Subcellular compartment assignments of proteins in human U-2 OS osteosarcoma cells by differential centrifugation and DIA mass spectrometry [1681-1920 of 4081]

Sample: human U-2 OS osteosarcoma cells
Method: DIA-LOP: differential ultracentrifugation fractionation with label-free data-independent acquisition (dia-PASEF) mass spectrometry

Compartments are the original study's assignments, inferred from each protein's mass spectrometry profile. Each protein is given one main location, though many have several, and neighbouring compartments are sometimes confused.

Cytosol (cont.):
Vacuolar protein sorting-associated protein VTA1 homolog (VTA1)
Tryptophan--tRNA ligase, cytoplasmic (WARS1)
WD repeat-containing protein 1 (WDR1)
WD repeat-containing protein 26 (WDR26)
tRNA (guanine-N(7)-)-methyltransferase non-catalytic subunit WDR4 (WDR4) | annotated in UniProt as nucleus and chromosome
WD repeat-containing protein 44 (WDR44)
WD repeat domain phosphoinositide-interacting protein 4 (WDR45)
WD repeat-containing protein 47 (WDR47)
WD repeat-containing protein 54 (WDR54)
WD repeat-containing protein 62 (WDR62)
Methylosome protein WDR77 (WDR77)
WD repeat-containing protein 81 (WDR81)
WD repeat-containing protein 91 (WDR91) | annotated in UniProt as early endosome membrane and late endosome membrane
WD repeat, SAM and U-box domain-containing protein 1 (WDSUB1)
WD and tetratricopeptide repeats protein 1 (WDTC1)
WD repeat domain phosphoinositide-interacting protein 2 (WIPI2) | annotated in UniProt as preautophagosomal structure membrane
ATPase WRNIP1 (WRNIP1)
Protein KIBRA (WWC1)
E3 ubiquitin-protein ligase XIAP (XIAP)
Xaa-Pro aminopeptidase 1 (XPNPEP1)
Exportin-1 (XPO1)
Exportin-4 (XPO4)
Exportin-5 (XPO5)
Exportin-6 (XPO6)
Exportin-7 (XPO7)
Exportin-T (XPOT)
Xylulose kinase (XYLB)
Transcriptional coactivator YAP1 (YAP1)
Tyrosine--tRNA ligase, cytoplasmic (YARS1)
Synaptobrevin homolog YKT6 (YKT6)
Threonylcarbamoyl-AMP synthase (YRDC)
14-3-3 protein beta/alpha (YWHAB)
14-3-3 protein epsilon (YWHAE)
14-3-3 protein gamma (YWHAG)
14-3-3 protein eta (YWHAH)
14-3-3 protein theta (YWHAQ)
Zinc finger CCCH domain-containing protein 18 (ZC3H18) | annotated in UniProt as nucleus
Zinc finger C3HC-type protein 1 (ZC3HC1) | annotated in UniProt as nucleus
AN1-type zinc finger protein 1 (ZFAND1)
AN1-type zinc finger protein 6 (ZFAND6)
Zinc finger FYVE domain-containing protein 1 (ZFYVE1) | annotated in UniProt as Golgi and endoplasmic reticulum
Zinc finger FYVE domain-containing protein 16 (ZFYVE16)
Abscission/NoCut checkpoint regulator (ZFYVE19)
Zinc finger protein 428 (ZNF428)
Zinc finger protein 503 (ZNF503) | annotated in UniProt as nucleus
Zinc finger protein 507 (ZNF507) | annotated in UniProt as nucleus
Zinc finger protein 780B (ZNF780B) | annotated in UniProt as nucleus
Zinc finger HIT domain-containing protein 2 (ZNHIT2)
Protein ZNRD2 (ZNRD2)
Zinc finger protein ZPR1 (ZPR1)
Zinc finger Ran-binding domain-containing protein 2 (ZRANB2) | annotated in UniProt as nucleus
Centromere/kinetochore protein zw10 homolog (ZW10)
Outer kinetochore KNL1 complex subunit ZWINT (ZWINT) | annotated in UniProt as nucleus and chromosome
Zyxin (ZYX)

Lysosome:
Arylsulfatase A (ARSA)
Arylsulfatase B (ARSB)
Acid ceramidase (ASAH1)
Bis(monoacylglycero)phosphate synthase CLN5 (CLN5)
Di-N-acetylchitobiase (CTBS)
Lysosomal protective protein (CTSA)
Cathepsin B (CTSB)
Dipeptidyl peptidase 1 (CTSC)
Cathepsin D (CTSD)
Cathepsin F (CTSF)
Cathepsin Z (CTSZ)
Deoxyribonuclease-2-alpha (DNASE2)
Dipeptidyl peptidase 2 (DPP7)
Mammalian ependymin-related protein 1 (EPDR1)
Flotillin-1 (FLOT1)
Tissue alpha-L-fucosidase (FUCA1)
Plasma alpha-L-fucosidase (FUCA2) | annotated in UniProt as secreted
Lysosomal alpha-glucosidase (GAA)
Galactocerebrosidase (GALC)
N-acetylgalactosamine-6-sulfatase (GALNS)
Gamma-glutamyl hydrolase (GGH)
Alpha-galactosidase A (GLA)
Beta-galactosidase (GLB1)
N-acetylglucosamine-6-sulfatase (GNS)
Beta-glucuronidase (GUSB)
Beta-hexosaminidase subunit beta (HEXB)
Heparanase (HPSE)
Legumain (LGMN)
Lysosomal alpha-mannosidase (MAN2B1)
Epididymis-specific alpha-mannosidase (MAN2B2) | annotated in UniProt as secreted
Beta-mannosidase (MANBA)
Alpha-N-acetylgalactosaminidase (NAGA)
Alpha-N-acetylglucosaminidase (NAGLU)
Sialidase-1 (NEU1)
NHL repeat-containing protein 3 (NHLRC3) | annotated in UniProt as secreted
NPC intracellular cholesterol transporter 1 (NPC1)
NPC intracellular cholesterol transporter 2 (NPC2)
Lysosomal phospholipase A and acyltransferase (PLA2G15)
Putative phospholipase B-like 2 (PLBD2)
5'-3' exonuclease PLD3 (PLD3)
Palmitoyl-protein thioesterase 1 (PPT1)
Lysosomal thioesterase PPT2 (PPT2)
Lysosomal Pro-X carboxypeptidase (PRCP)
Ribonuclease T2 (RNASET2)
Retinoid-inducible serine carboxypeptidase (SCPEP1) | annotated in UniProt as secreted
N-sulphoglucosamine sulphohydrolase (SGSH)
Sialate O-acetylesterase (SIAE)
CMP-N-acetylneuraminate-beta-galactosamide-alpha-2,3-sialyltransferase 2 (ST3GAL2) | annotated in UniProt as Golgi and secreted
StAR-related lipid transfer protein 3 (STARD3)
Serine/threonine-protein kinase 11-interacting protein (STK11IP) | annotated in UniProt as cytoplasm
Transmembrane 7 superfamily member 3 (TM7SF3) | annotated in UniProt as cell membrane
Transmembrane protein 192 (TMEM192)
TATA element modulatory factor (TMF1) | annotated in UniProt as cytoplasm and nucleus
Tripeptidyl-peptidase 1 (TPP1)

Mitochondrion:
Alanine--tRNA ligase, mitochondrial (AARS2)
4-aminobutyrate aminotransferase, mitochondrial (ABAT)
ATP-binding cassette sub-family B member 10, mitochondrial (ABCB10)
Iron-sulfur clusters transporter ABCB7, mitochondrial (ABCB7)
Palmitoyl-protein thioesterase ABHD10, mitochondrial (ABHD10)
sn-1-specific diacylglycerol lipase ABHD11 (ABHD11)
3-ketoacyl-CoA thiolase, mitochondrial (ACAA2)
Acyl-CoA dehydrogenase family member 10 (ACAD10)
Isobutyryl-CoA dehydrogenase, mitochondrial (ACAD8)
Complex I assembly factor ACAD9, mitochondrial (ACAD9)
Medium-chain specific acyl-CoA dehydrogenase, mitochondrial (ACADM)
Short-chain specific acyl-CoA dehydrogenase, mitochondrial (ACADS)
Short/branched chain specific acyl-CoA dehydrogenase, mitochondrial (ACADSB)
Very long-chain specific acyl-CoA dehydrogenase, mitochondrial (ACADVL)
Acetyl-CoA acetyltransferase, mitochondrial (ACAT1)
Aconitate hydratase, mitochondrial (ACO2)
Acyl-coenzyme A thioesterase 1 (ACOT1) | annotated in UniProt as cytoplasm and cytosol
Acyl-coenzyme A thioesterase 13 (ACOT13)
Acyl-coenzyme A thioesterase 9, mitochondrial (ACOT9)
Medium-chain acyl-CoA ligase ACSF2, mitochondrial (ACSF2)
Malonate--CoA ligase ACSF3, mitochondrial (ACSF3)
Acyl-CoA synthetase short-chain family member 3, mitochondrial (ACSS3)
Uncharacterized aarF domain-containing protein kinase 5 (ADCK5) | annotated in UniProt as membrane
Mitochondrial inner membrane m-AAA protease component AFG3L2 (AFG3L2)
Acylglycerol kinase, mitochondrial (AGK)
Apoptosis-inducing factor 1, mitochondrial (AIFM1)
Adenylate kinase 2, mitochondrial (AK2)
GTP:AMP phosphotransferase AK3, mitochondrial (AK3)
Adenylate kinase 4, mitochondrial (AK4)
Delta-1-pyrroline-5-carboxylate synthase (ALDH18A1)
Aldehyde dehydrogenase X, mitochondrial (ALDH1B1)
Mitochondrial 10-formyltetrahydrofolate dehydrogenase (ALDH1L2)
Aldehyde dehydrogenase, mitochondrial (ALDH2)
Delta-1-pyrroline-5-carboxylate dehydrogenase, mitochondrial (ALDH4A1)
Succinate-semialdehyde dehydrogenase, mitochondrial (ALDH5A1)
Methylmalonate-semialdehyde/malonate-semialdehyde dehydrogenase [acylating], mitochondrial (ALDH6A1)
MICOS complex subunit MIC26 (APOO)
MICOS complex subunit MIC27 (APOOL)
ATPase family AAA domain-containing protein 3A (ATAD3A)
ATPase family AAA domain-containing protein 3B (ATAD3B)
ATP synthase F(1) complex subunit alpha, mitochondrial (ATP5F1A)
ATP synthase F(1) complex subunit beta, mitochondrial (ATP5F1B)
ATP synthase F(1) complex subunit gamma, mitochondrial (ATP5F1C)
ATP synthase F(1) complex subunit delta, mitochondrial (ATP5F1D)
ATPase inhibitor, mitochondrial (ATP5IF1)
ATP synthase F(0) complex subunit f, mitochondrial (ATP5MF)
ATP synthase F(0) complex subunit g, mitochondrial (ATP5MG)
ATP synthase F(0) complex subunit k, mitochondrial (ATP5MK)
ATP synthase peripheral stalk subunit b, mitochondrial (ATP5PB)
ATP synthase peripheral stalk subunit d, mitochondrial (ATP5PD)
ATP synthase peripheral stalk subunit F6, mitochondrial (ATP5PF)
ATP synthase peripheral stalk subunit OSCP, mitochondrial (ATP5PO)
ATP synthase mitochondrial F1 complex assembly factor 1 (ATPAF1)
ATP synthase mitochondrial F1 complex assembly factor 2 (ATPAF2)
Methylglutaconyl-CoA hydratase, mitochondrial (AUH)
Branched-chain-amino-acid aminotransferase, mitochondrial (BCAT2)
2-oxoisovalerate dehydrogenase subunit alpha, mitochondrial (BCKDHA)
2-oxoisovalerate dehydrogenase subunit beta, mitochondrial (BCKDHB)
Branched-chain alpha-ketoacid dehydrogenase kinase (BCKDK)
Mitochondrial chaperone BCS1 (BCS1L)
D-beta-hydroxybutyrate dehydrogenase, mitochondrial (BDH1)
BolA-like protein 3 (BOLA3)
Complement component 1 Q subcomponent-binding protein, mitochondrial (C1QBP)
UPF0598 protein C8orf82 (C8orf82)
Caspase recruitment domain-containing protein 19 (CARD19)
Probable cysteine--tRNA ligase, mitochondrial (CARS2)
3-oxoacyl-[acyl-carrier-protein] reductase (CBR4)
Coiled-coil domain-containing protein 127 (CCDC127)
Mitochondrial potassium channel (CCDC51)
Coiled-coil domain-containing protein 90B, mitochondrial (CCDC90B)
Mitochondrial tRNA methylthiotransferase CDK5RAP1 (CDK5RAP1)
Small ribosomal subunit protein mS37 (CHCHD1)
MICOS complex subunit MIC19 (CHCHD3)
MICOS complex subunit MIC25 (CHCHD6)
CDGSH iron-sulfur domain-containing protein 3, mitochondrial (CISD3)
Creatine kinase U-type, mitochondrial (CKMT1A)
Mitochondrial disaggregase (CLPB)
ATP-dependent Clp protease proteolytic subunit, mitochondrial (CLPP)
ATP-dependent clpX-like chaperone, mitochondrial (CLPX)
COX assembly mitochondrial protein 2 homolog (CMC2)
Cytochrome c oxidase assembly factor 1 homolog (COA1)
Cytochrome c oxidase assembly factor 3 homolog, mitochondrial (COA3)
Cytochrome c oxidase assembly factor 6 homolog (COA6)
Ubiquinone biosynthesis O-methyltransferase, mitochondrial (COQ3)
Ubiquinone biosynthesis protein COQ4 homolog, mitochondrial (COQ4)
2-methoxy-6-polyprenyl-1,4-benzoquinol methylase, mitochondrial (COQ5)
Ubiquinone biosynthesis monooxygenase COQ6, mitochondrial (COQ6)
NADPH-dependent 3-demethoxyubiquinone 3-hydroxylase, mitochondrial (COQ7)
Atypical kinase COQ8B, mitochondrial (COQ8B)
Heme A synthase COX15 (COX15)
Cytochrome c oxidase assembly protein COX19 (COX19)
Cytochrome c oxidase assembly protein COX20, mitochondrial (COX20)
Cytochrome c oxidase subunit 4 isoform 1, mitochondrial (COX4I1)
Cytochrome c oxidase subunit 5A, mitochondrial (COX5A)
Cytochrome c oxidase subunit 5B, mitochondrial (COX5B)
Cytochrome c oxidase subunit 6B1 (COX6B1)
Cytochrome c oxidase subunit 6C (COX6C)
Cytochrome c oxidase subunit 7A2-like, mitochondrial (COX7A2L)
Cytochrome c oxidase subunit 7C, mitochondrial (COX7C)
Oxygen-dependent coproporphyrinogen-III oxidase, mitochondrial (CPOX)
Carbamoyl-phosphate synthase [ammonia], mitochondrial (CPS1)
Carnitine O-palmitoyltransferase 2, mitochondrial (CPT2)
Citrate synthase, mitochondrial (CS)
Cytochrome c1, heme protein, mitochondrial (CYC1)
Cytochrome c (CYCS)
D-2-hydroxyglutarate dehydrogenase, mitochondrial (D2HGDH)
Small ribosomal subunit protein mS29 (DAP3)
Aspartate--tRNA ligase, mitochondrial (DARS2)
Lipoamide acyltransferase component of branched-chain alpha-keto acid dehydrogenase complex, mitochondrial (DBT)
Probable ATP-dependent RNA helicase DDX28 (DDX28)
2,4-dienoyl-CoA reductase [(3E)-enoyl-CoA-producing], mitochondrial (DECR1)
D-glutamate cyclase, mitochondrial (DGLUCY)
Deoxyguanosine kinase, mitochondrial (DGUOK)
Dihydroorotate dehydrogenase (quinone), mitochondrial (DHODH)
2-oxoadipate dehydrogenase complex component E1 (DHTKD1)
Diablo IAP-binding mitochondrial protein (DIABLO)
Dihydrolipoyllysine-residue acetyltransferase component of pyruvate dehydrogenase complex, mitochondrial (DLAT)
Dihydrolipoyl dehydrogenase, mitochondrial (DLD)
Dihydrolipoyllysine-residue succinyltransferase component of 2-oxoglutarate dehydrogenase complex, mitochondrial (DLST)
Distal membrane-arm assembly complex protein 2 (DMAC2)
ATP synthase subunit s, mitochondrial (DMAC2L)
DnaJ homolog subfamily A member 3, mitochondrial (DNAJA3)
DnaJ homolog subfamily C member 11 (DNAJC11)
DnaJ homolog subfamily C member 15 (DNAJC15)
Mitochondrial import inner membrane translocase subunit TIM14 (DNAJC19)
Nondiscriminating glutamyl-tRNA synthetase EARS2, mitochondrial (EARS2)
Enoyl-CoA hydratase, mitochondrial (ECHS1)
Enoyl-CoA delta isomerase 1, mitochondrial (ECI1)
Evolutionarily conserved signaling intermediate in Toll pathway, mitochondrial (ECSIT)
Endonuclease G, mitochondrial (ENDOG)
GTPase Era, mitochondrial (ERAL1)
Electron transfer flavoprotein subunit alpha, mitochondrial (ETFA)